Neurospora crassa NCU04090 (Niemann-Pick C1 protein) [Q7RWL9]

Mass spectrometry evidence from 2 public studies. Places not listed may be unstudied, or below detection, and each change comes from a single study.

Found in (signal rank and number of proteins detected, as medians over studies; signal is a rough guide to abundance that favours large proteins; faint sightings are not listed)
- conidia; no. 900 of 3600 (1 study)
- mycelium; no. 1700 of 3600 (1 study)
- cultured cells; no. 2400 of 3600 (1 study)